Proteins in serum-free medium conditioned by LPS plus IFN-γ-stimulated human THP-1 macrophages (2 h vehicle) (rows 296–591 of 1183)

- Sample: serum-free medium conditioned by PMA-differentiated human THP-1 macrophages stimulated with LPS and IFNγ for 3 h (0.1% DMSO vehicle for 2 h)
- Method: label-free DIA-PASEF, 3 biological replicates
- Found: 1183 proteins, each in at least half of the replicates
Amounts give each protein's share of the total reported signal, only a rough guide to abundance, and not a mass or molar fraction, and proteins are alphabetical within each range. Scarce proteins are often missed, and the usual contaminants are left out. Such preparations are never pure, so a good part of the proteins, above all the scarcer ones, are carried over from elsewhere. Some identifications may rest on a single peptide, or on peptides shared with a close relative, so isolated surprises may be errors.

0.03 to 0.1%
symbol	accession	name	usual_location
AARS1	P49588	Alanine--tRNA ligase, cytoplasmic	cytoplasm and nucleus
ABCE1	P61221	ATP-binding cassette sub-family E member 1	cytoplasm and mitochondrion
AK2	P54819	Adenylate kinase 2, mitochondrial	mitochondrion
ANXA1	P04083	Annexin A1	nucleus and cytoplasm
APLP2	Q06481	Amyloid beta precursor like protein 2	cell membrane and nucleus
ARCN1	P48444	Coatomer subunit delta	cytoplasm and Golgi
ATOX1	O00244	Copper transport protein ATOX1	
BCLAF1	Q9NYF8	Bcl-2-associated transcription factor 1	cytoplasm and nucleus
BIN2	Q9UBW5	Bridging integrator 2	cytoplasm and cell projection
BTF3L4	Q96K17	Transcription factor BTF3 homolog 4	
C2	P06681	Complement C2	secreted and cell surface
CAST	P20810	Calpastatin	
CAT	P04040	Catalase	peroxisome
CBX1	P83916	Chromobox protein homolog 1	nucleus
CCT5	P48643	T-complex protein 1 subunit epsilon	cytoplasm and cytoskeleton
CCT7	Q99832	T-complex protein 1 subunit eta	cytoplasm
CHORDC1	Q9UHD1	Cysteine and histidine-rich domain-containing protein 1	
CLIP1	P30622	CAP-Gly domain-containing linker protein 1	cytoplasm and cytoskeleton
CMPK1	P30085	UMP-CMP kinase	nucleus and cytoplasm
CNBP	P62633	CCHC-type zinc finger nucleic acid binding protein	nucleus and cytoplasm
CNN2	Q99439	Calponin-2	
COLGALT1	Q8NBJ5	Procollagen galactosyltransferase 1	endoplasmic reticulum
CRKL	P46109	Crk-like protein	
DAP	P51397	Death-associated protein 1	
DDX17	Q92841	Probable ATP-dependent RNA helicase DDX17	nucleus and nucleolus
DDX19A	Q9NUU7	ATP-dependent RNA helicase DDX19A	cytoplasm and nucleus
DDX42	Q86XP3	ATP-dependent RNA helicase DDX42	cytoplasm and nucleus
DNAJC8	O75937	DnaJ homolog subfamily C member 8	nucleus
DPYSL2	Q16555	Dihydropyrimidinase-related protein 2	cytoplasm and cytosol
DR1	Q01658	Protein Dr1	nucleus
EIF3G	O75821	Eukaryotic translation initiation factor 3 subunit G	cytoplasm and nucleus
EIF3K	Q9UBQ5	Eukaryotic translation initiation factor 3 subunit K	nucleus and cytoplasm
EIF3M	Q7L2H7	Eukaryotic translation initiation factor 3 subunit M	cytoplasm
EIF4G1	Q04637	Eukaryotic translation initiation factor 4 gamma 1	cytoplasm and nucleus
EIF5	P55010	Eukaryotic translation initiation factor 5	cytoplasm
EIF5B	O60841	Eukaryotic translation initiation factor 5B	cytoplasm
ELOB	Q15370	Elongin-B	nucleus
EPS15	P42566	Epidermal growth factor receptor substrate 15	cytoplasm and cell membrane
ERH	P84090	Enhancer of rudimentary homolog	nucleus
FABP4	P15090	Fatty acid-binding protein, adipocyte	cytoplasm and nucleus
FSCN1	Q16658	Fascin	cytoplasm and cytosol
FUBP1	Q96AE4	Far upstream element-binding protein 1	nucleus
G3BP1	Q13283	Ras GTPase-activating protein-binding protein 1	cytoplasm and cytosol
GAPDH	P04406	Glyceraldehyde-3-phosphate dehydrogenase	cytoplasm and cytosol
GAPVD1	Q14C86	GTPase-activating protein and VPS9 domain-containing protein 1	membrane and endosome
GOLM1	Q8NBJ4	Golgi membrane protein 1	Golgi
GPI	P06744	Glucose-6-phosphate isomerase	cytoplasm and secreted
GRK2	P25098	Beta-adrenergic receptor kinase 1	cytoplasm and cell membrane
GSTO1	P78417	Glutathione S-transferase omega-1	cytoplasm and cytosol
GTF2F2	P13984	General transcription factor IIF subunit 2	nucleus
H1-2	P16403	Histone H1.2	nucleus and chromosome
H2BC18	Q5QNW6	Histone H2B type 2-F	nucleus and chromosome
HARS1	P12081	Histidine--tRNA ligase, cytoplasmic	cytoplasm
HDLBP	Q00341	Vigilin	cytoplasm and nucleus
HNRNPA1	P09651	Heterogeneous nuclear ribonucleoprotein A1	nucleus and cytoplasm
HNRNPA3	P51991	Heterogeneous nuclear ribonucleoprotein A3	nucleus
HSP90AB1	P08238	Heat shock protein HSP 90-beta	cytoplasm and melanosome
HSPA9	P38646	Stress-70 protein, mitochondrial	mitochondrion and nucleus
HSPD1	P10809	60 kDa heat shock protein, mitochondrial	mitochondrion
HYOU1	Q9Y4L1	Hypoxia up-regulated protein 1	endoplasmic reticulum
IFI30	P13284	Gamma-interferon-inducible lysosomal thiol reductase	secreted and lysosome
IFI35	P80217	Interferon-induced 35 kDa protein	cytoplasm and nucleus
ILF3	Q12906	Interleukin enhancer-binding factor 3	nucleus and nucleolus
IRGQ	Q8WZA9	Immunity-related GTPase family Q protein	lysosome and cytoplasmic vesicle
KHSRP	Q92945	Far upstream element-binding protein 2	nucleus and cytoplasm
LCP2	Q13094	Lymphocyte cytosolic protein 2	cytoplasm
LIMS1	P48059	LIM and senescent cell antigen-like-containing domain protein 1	cell junction and focal adhesion
LPXN	O60711	Leupaxin	cytoplasm and cell junction
LSM4	Q9Y4Z0	U6 snRNA-associated Sm-like protein LSm4	nucleus
MAP1S	Q66K74	Microtubule-associated protein 1S	nucleus and cytoplasm
MDH2	P40926	Malate dehydrogenase, mitochondrial	mitochondrion
MT1F	P04733	Metallothionein-1F	
MT1X	P80297	Metallothionein-1X	
NAP1L1	P55209	Nucleosome assembly protein 1-like 1	nucleus and melanosome
NARS1	O43776	Asparagine--tRNA ligase, cytoplasmic	cytoplasm
NASP	P49321	Nuclear autoantigenic sperm protein	cytoplasm and nucleus
NECAP2	Q9NVZ3	Adaptin ear-binding coat-associated protein 2	cytoplasmic vesicle and clathrin-coated vesicle membrane
NHERF1	O14745	Na(+)/H(+) exchange regulatory cofactor NHE-RF1	cytoplasm and apical cell membrane
NME1	P15531	Nucleoside diphosphate kinase A	cytoplasm and nucleus
NME2	P22392	Nucleoside diphosphate kinase B	cytoplasm and cell projection
NUDC	Q9Y266	Nuclear migration protein nudC	cytoplasm and cytoskeleton
PA2G4	Q9UQ80	Proliferation-associated protein 2G4	cytoplasm and nucleus
PABPC4	Q13310	Polyadenylate-binding protein 4	cytoplasm
PACSIN2	Q9UNF0	Protein kinase C and casein kinase substrate in neurons protein 2	cytoplasm and cytoskeleton
PAIP2	Q9BPZ3	Polyadenylate-binding protein-interacting protein 2	cytoplasm
PFDN1	O60925	Prefoldin subunit 1	
PHF5A	Q7RTV0	PHD finger-like domain-containing protein 5A	nucleus
PIN1	Q13526	Peptidyl-prolyl cis-trans isomerase NIMA-interacting 1	nucleus and cytoplasm
PKM	P14618	Pyruvate kinase PKM	cytoplasm and nucleus
PLEKHO2	Q8TD55	Pleckstrin homology domain-containing family O member 2	
PNPO	Q9NVS9	Pyridoxine-5'-phosphate oxidase	
PRKAR1A	P10644	cAMP-dependent protein kinase type I-alpha regulatory subunit	cell membrane
PSMD1	Q99460	26S proteasome non-ATPase regulatory subunit 1	
PSME3IP1	Q9GZU8	PSME3-interacting protein	nucleus
PTBP1	P26599	Polypyrimidine tract-binding protein 1	nucleus
PYGL	P06737	Glycogen phosphorylase, liver form	cytoplasm and cytosol
QPRT	Q15274	Nicotinate-nucleotide pyrophosphorylase [carboxylating]	
RAD23B	P54727	UV excision repair protein RAD23 homolog B	nucleus and cytoplasm
RANBP3	Q9H6Z4	Ran-binding protein 3	cytoplasm and nucleus
RCN1	Q15293	Reticulocalbin-1	endoplasmic reticulum
RCSD1	Q6JBY9	CapZ-interacting protein	
RNASET2	O00584	Ribonuclease T2	secreted and lysosome
RNPS1	Q15287	RNA-binding protein with serine-rich domain 1	nucleus and cytoplasm
RPL14	P50914	Large ribosomal subunit protein eL14	cytoplasm
RPL18	Q07020	Large ribosomal subunit protein eL18	cytoplasm and cytosol
RPL21	P46778	Large ribosomal subunit protein eL21	cytoplasm and cytosol
RPL22	P35268	Large ribosomal subunit protein eL22	cytoplasm
RPL23A	P62750	Large ribosomal subunit protein uL23	cytoplasm and nucleus
RPL31	P62899	Large ribosomal subunit protein eL31	cytoplasm
RPL36A	P83881	Large ribosomal subunit protein eL42	cytoplasm
RPL8	P62917	Large ribosomal subunit protein uL2	cytoplasm
RPS15A	P62244	Small ribosomal subunit protein uS8	cytoplasm and nucleus
RPS27	P42677	Small ribosomal subunit protein eS27	cytoplasm and nucleus
RUVBL1	Q9Y265	RuvB-like 1	nucleus and nucleoplasm
S100A6	P06703	Protein S100-A6	nucleus and cytoplasm
SCAF4	O95104	SR-related and CTD-associated factor 4	nucleus
SDC4	P31431	Syndecan-4	membrane and secreted
SF1	Q15637	Splicing factor 1	nucleus
SF3A1	Q15459	Splicing factor 3A subunit 1	nucleus
SFPQ	P23246	Splicing factor, proline- and glutamine-rich	nucleus and cytoplasm
SLTM	Q9NWH9	SAFB-like transcription modulator	nucleus
SNRPD2	P62316	Small nuclear ribonucleoprotein Sm D2	cytoplasm and cytosol
SNRPG	P62308	Small nuclear ribonucleoprotein G	cytoplasm and cytosol
SNX6	Q9UNH7	Sorting nexin-6	early endosome and early endosome membrane
SRP14	P37108	Signal recognition particle 14 kDa protein	cytoplasm
SRRM1	Q8IYB3	Serine/arginine repetitive matrix protein 1	nucleus
SSB	P05455	Lupus La protein	nucleus
STMN2	Q93045	Stathmin-2	cytoplasm and perinuclear region
SUMF2	Q8NBJ7	Inactive C-alpha-formylglycine-generating enzyme 2	endoplasmic reticulum
TBCA	O75347	Tubulin-specific chaperone A	cytoplasm and cytoskeleton
TCOF1	Q13428	Treacle protein	nucleus and nucleolus
TCP1	P17987	T-complex protein 1 subunit alpha	cytoplasm and cytosol
TGFBI	Q15582	Transforming growth factor-beta-induced protein ig-h3	secreted and extracellular space
TMA7	Q9Y2S6	Translation machinery-associated protein 7	
TMOD3	Q9NYL9	Tropomodulin-3	cytoplasm and cytoskeleton
TPD52	P55327	Tumor protein D52	
TPM3	P06753	Tropomyosin alpha-3 chain	cytoplasm and cytoskeleton
TPT1	P13693	Translationally-controlled tumor protein	cytoplasm
TRIR	Q9BQ61	Telomerase RNA component interacting RNase	
TUBA1C	Q9BQE3	Tubulin alpha-1C chain	cytoplasm and cytoskeleton
UBE2I	P63279	SUMO-conjugating enzyme UBC9	nucleus and cytoplasm
UBE2L3	P68036	Ubiquitin-conjugating enzyme E2 L3	nucleus and cytoplasm
UGP2	Q16851	UTP--glucose-1-phosphate uridylyltransferase	cytoplasm
VAPA	Q9P0L0	Vesicle-associated membrane protein-associated protein A	endoplasmic reticulum and cell membrane
VTA1	Q9NP79	Vacuolar protein sorting-associated protein VTA1 homolog	cytoplasm and endosome membrane
ZNF207	O43670	BUB3-interacting and GLEBS motif-containing protein ZNF207	nucleus and chromosome

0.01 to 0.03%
gene_name	protein_id	protein_name	usual_location
AAK1	Q2M2I8	AP2-associated protein kinase 1	cell membrane and membrane
ABRACL	Q9P1F3	Costars family protein ABRACL	
ACTN4	O43707	Alpha-actinin-4	nucleus and cytoplasm
ADAR	P55265	Double-stranded RNA-specific adenosine deaminase	cytoplasm and nucleus
AGT	P01019	Angiotensinogen	secreted
AK1	P00568	Adenylate kinase isoenzyme 1	cytoplasm
AKT1S1	Q96B36	Proline-rich AKT1 substrate 1	cytoplasm and cytosol
ALYREF	Q86V81	THO complex subunit 4	nucleus and cytoplasm
ANXA5	P08758	Annexin A5	
API5	Q9BZZ5	Apoptosis inhibitor 5	nucleus and cytoplasm
ARL3	P36405	ADP-ribosylation factor-like protein 3	Golgi and cytoplasm
ARRB1	P49407	Beta-arrestin-1	cytoplasm and nucleus
ATIC	P31939	Bifunctional purine biosynthesis protein ATIC	cytoplasm and cytosol
BRD2	P25440	Bromodomain-containing protein 2	nucleus and chromosome
BRD4	O60885	Bromodomain-containing protein 4	nucleus and chromosome
BTF3	P20290	Transcription factor BTF3	cytoplasm and nucleus
C3	P01024	Complement C3	secreted and cell surface
CAPZA2	P47755	F-actin-capping protein subunit alpha-2	
CCL5	P13501	C-C motif chemokine 5	secreted
CCL8	P80075	C-C motif chemokine 8	secreted
CCT3	P49368	T-complex protein 1 subunit gamma	cytoplasm
CDC42	P60953	Cell division control protein 42 homolog	cell membrane and cytoplasm
CEP170	Q5SW79	Centrosomal protein of 170 kDa	cytoplasm and cytoskeleton
CHAMP1	Q96JM3	Chromosome alignment-maintaining phosphoprotein 1	nucleus and chromosome
CHERP	Q8IWX8	Calcium homeostasis endoplasmic reticulum protein	cytoplasm and perinuclear region
CLIC4	Q9Y696	Chloride intracellular channel protein 4	cytoplasm and cytoskeleton
COMMD10	Q9Y6G5	COMM domain-containing protein 10	cytoplasm and nucleus
CSE1L	P55060	Exportin-2	cytoplasm and nucleus
CST3	P01034	Cystatin-C	secreted
CXCL1	P09341	Growth-regulated alpha protein	secreted
DCTN2	Q13561	Dynactin subunit 2	cytoplasm and cytoskeleton
DDX10	Q13206	Probable ATP-dependent RNA helicase DDX10	cytoplasm and nucleus
DDX21	Q9NR30	Nucleolar RNA helicase 2	nucleus and nucleolus
DDX46	Q7L014	Probable ATP-dependent RNA helicase DDX46	nucleus and cajal body
DDX5	P17844	Probable ATP-dependent RNA helicase DDX5	nucleus and nucleolus
DFFA	O00273	DNA fragmentation factor subunit alpha	cytoplasm
DHX9	Q08211	ATP-dependent RNA helicase A	nucleus and nucleoplasm
DIDO1	Q9BTC0	Death-inducer obliterator 1	cytoplasm and nucleus
DKC1	O60832	H/ACA ribonucleoprotein complex subunit DKC1	nucleus and nucleolus
DNMT1	P26358	DNA (cytosine-5)-methyltransferase 1	nucleus
EIF2A	Q9BY44	Eukaryotic translation initiation factor 2A	
EIF2B4	Q9UI10	Translation initiation factor eIF2B subunit delta	cytoplasm and cytosol
EIF2B5	Q13144	Translation initiation factor eIF2B subunit epsilon	cytoplasm and cytosol
EIF4EBP1	Q13541	Eukaryotic translation initiation factor 4E-binding protein 1	cytoplasm and nucleus
EMILIN2	Q9BXX0	EMILIN-2	secreted and extracellular space
EVL	Q9UI08	Ena/VASP-like protein	cytoplasm and cytoskeleton
EWSR1	Q01844	RNA-binding protein EWS	nucleus and cytoplasm
FASN	P49327	Fatty acid synthase	cytoplasm and melanosome
FKBP5	Q13451	Peptidyl-prolyl cis-trans isomerase FKBP5	cytoplasm and nucleus
GLB1	P16278	Beta-galactosidase	lysosome and cytoplasm
GMFB	P60983	Glia maturation factor beta	
GRB2	P62993	Growth factor receptor-bound protein 2	nucleus and cytoplasm
HADH	Q16836	Hydroxyacyl-coenzyme A dehydrogenase, mitochondrial	mitochondrion
HMGN1	P05114	Non-histone chromosomal protein HMG-14	nucleus and cytoplasm
HMGN5	P82970	High mobility group nucleosome-binding domain-containing protein 5	nucleus
IFIT3	O14879	Interferon-induced protein with tetratricopeptide repeats 3	cytoplasm and mitochondrion
IGBP1	P78318	Immunoglobulin-binding protein 1	cytoplasm
IGF2R	P11717	Cation-independent mannose-6-phosphate receptor	Golgi and endosome membrane
IGFBP2	P18065	Insulin-like growth factor-binding protein 2	secreted
IGFBP3	P17936	Insulin-like growth factor-binding protein 3	secreted and nucleus
IK	Q13123	Protein Red	nucleus and nucleoplasm
ITGB2	P05107	Integrin beta-2	cell membrane and membrane raft
KIF5B	P33176	Kinesin-1 heavy chain	cytoplasm and cytoskeleton
KPNA3	O00505	Importin subunit alpha-4	cytoplasm and nucleus
LIMA1	Q9UHB6	LIM domain and actin-binding protein 1	cytoplasm and cell junction
LMNB1	P20700	Lamin-B1	nucleus
LPP	Q93052	Lipoma-preferred partner	nucleus and cytoplasm
LTV1	Q96GA3	Protein LTV1 homolog	cytoplasm
LUC7L2	Q9Y383	Putative RNA-binding protein Luc7-like 2	nucleus and nucleoplasm
LYAR	Q9NX58	Cell growth-regulating nucleolar protein	nucleus and nucleolus
MAGED2	Q9UNF1	Melanoma-associated antigen D2	
MATR3	P43243	Matrin-3	nucleus
MAX	P61244	Protein max	nucleus and cell projection
MCM6	Q14566	DNA replication licensing factor MCM6	nucleus and chromosome
MT1E	P04732	Metallothionein-1E	
MYL9	P24844	Myosin regulatory light polypeptide 9	cytoplasm and cytoskeleton
NAA10	P41227	N-alpha-acetyltransferase 10	cytoplasm and nucleus
NAMPT	P43490	Nicotinamide phosphoribosyltransferase	nucleus and cytoplasm
NDRG1	Q92597	Protein NDRG1	cytoplasm and cytosol
NEMF	O60524	Ribosome quality control complex subunit NEMF	cytoplasm and cytosol
NFKB2	Q00653	Nuclear factor NF-kappa-B p100 subunit	nucleus and cytoplasm
NOLC1	Q14978	Nucleolar and coiled-body phosphoprotein 1	nucleus and nucleolus
NSRP1	Q9H0G5	Nuclear speckle splicing regulatory protein 1	nucleus
NUCB2	P80303	Nucleobindin-2	Golgi and membrane
NUP50	Q9UKX7	Nuclear pore complex protein Nup50	nucleus and nuclear pore complex
NUSAP1	Q9BXS6	Nucleolar and spindle-associated protein 1	cytoplasm and nucleus
NUTF2	P61970	Nuclear transport factor 2	cytoplasm and cytosol
OXSR1	O95747	Serine/threonine-protein kinase OSR1	cytoplasm
PABPC1	P11940	Polyadenylate-binding protein 1	cytoplasm and stress granule
PAFAH1B2	P68402	Platelet-activating factor acetylhydrolase IB subunit alpha2	cytoplasm
PARVG	Q9HBI0	Gamma-parvin	cell junction and focal adhesion
PBK	Q96KB5	Lymphokine-activated killer T-cell-originated protein kinase	
PCM1	Q15154	Pericentriolar material 1 protein	cytoplasm and cytoskeleton
PDCD6IP	Q8WUM4	Programmed cell death 6-interacting protein	cytoplasm and cytosol
PDS5B	Q9NTI5	Sister chromatid cohesion protein PDS5 homolog B	nucleus
PFDN2	Q9UHV9	Prefoldin subunit 2	nucleus and cytoplasm
PLCG2	P16885	1-phosphatidylinositol 4,5-bisphosphate phosphodiesterase gamma-2	membrane raft
PLEC	Q15149	Plectin	cytoplasm and cytoskeleton
PPIE	Q9UNP9	Peptidyl-prolyl cis-trans isomerase E	nucleus
PPP1R2	P41236	Protein phosphatase inhibitor 2	
PPP1R7	Q15435	Protein phosphatase 1 regulatory subunit 7	nucleus
PRDX2	P32119	Peroxiredoxin-2	cytoplasm
PREP	P48147	Prolyl endopeptidase	cytoplasm
PRMT5	O14744	Protein arginine N-methyltransferase 5	cytoplasm and nucleus
PRRC2C	Q9Y520	Protein PRRC2C	cytoplasm and stress granule
PSMC1	P62191	26S proteasome regulatory subunit 4	cytoplasm and nucleus
PSMD7	P51665	26S proteasome non-ATPase regulatory subunit 7	
PSME1	Q06323	Proteasome activator complex subunit 1	
PTMS	P20962	Parathymosin	
RAN	P62826	GTP-binding nuclear protein Ran	nucleus and cytoplasm
RAP1B	P61224	Ras-related protein Rap-1b	cell membrane and cytoplasm
RBBP5	Q15291	Retinoblastoma-binding protein 5	nucleus
RECQL	P46063	ATP-dependent DNA helicase Q1	nucleus
RPL10	P27635	Large ribosomal subunit protein uL16	cytoplasm
RPL10A	P62906	Large ribosomal subunit protein uL1	cytoplasm
RPL18A	Q02543	Large ribosomal subunit protein eL20	cytoplasm
RPL27	P61353	Large ribosomal subunit protein eL27	cytoplasm and cytosol
RPL37A	P61513	Large ribosomal subunit protein eL43	cytoplasm
RPL7	P18124	Large ribosomal subunit protein uL30	cytoplasm
RPS19	P39019	Small ribosomal subunit protein eS19	cytoplasm and nucleus
RPS2	P15880	Small ribosomal subunit protein uS5	cytoplasm and nucleus
RPS4X	P62701	Small ribosomal subunit protein eS4, X isoform	cytoplasm and nucleus
RPS5	P46782	Small ribosomal subunit protein uS7	cytoplasm and nucleus
SAFB2	Q14151	Scaffold attachment factor B2	cytoplasm and nucleus
SART1	O43290	U4/U6.U5 tri-snRNP-associated protein 1	nucleus
SCP2	P22307	Sterol carrier protein 2	peroxisome and cytoplasm
SELENOF	O60613	Selenoprotein F	endoplasmic reticulum
SEPTIN11	Q9NVA2	Septin-11	cytoplasm and cytoskeleton
SF3A3	Q12874	Splicing factor 3A subunit 3	nucleus
SF3B1	O75533	Splicing factor 3B subunit 1	nucleus
SH3BGRL	O75368	Adapter SH3BGRL	cytoplasm and cytosol
SKP1	P63208	S-phase kinase-associated protein 1	
SNX3	O60493	Sorting nexin-3	early endosome and cytoplasmic vesicle
SRP19	P09132	Signal recognition particle 19 kDa protein	cytoplasm and nucleus
SUMO1	P63165	Small ubiquitin-related modifier 1	nucleus and cytoplasm
TIPRL	O75663	TIP41-like protein	cytoplasm
TKT	P29401	Transketolase	
TOR1AIP1	Q5JTV8	Torsin-1A-interacting protein 1	nucleus
TPM2	P07951	Tropomyosin beta chain	cytoplasm and cytoskeleton
TPP2	P29144	Tripeptidyl-peptidase 2	cytoplasm and nucleus
U2AF2	P26368	Splicing factor U2AF 65 kDa subunit	nucleus
UBA2	Q9UBT2	SUMO-activating enzyme subunit 2	cytoplasm and nucleus
UBE2M	P61081	NEDD8-conjugating enzyme Ubc12	
USP5	P45974	Ubiquitin carboxyl-terminal hydrolase 5	cytoplasm and stress granule
WARS1	P23381	Tryptophan--tRNA ligase, cytoplasmic	cytoplasm
WASHC2A	Q641Q2	WASH complex subunit 2A	early endosome membrane and cell membrane
WDR1	O75083	WD repeat-containing protein 1	cytoplasm and cytoskeleton
YBX3	P16989	Y-box-binding protein 3	cytoplasm and nucleus
ZC3H18	Q86VM9	Zinc finger CCCH domain-containing protein 18	nucleus
ZC3HAV1	Q7Z2W4	Zinc finger CCCH-type antiviral protein 1	cytoplasm and nucleus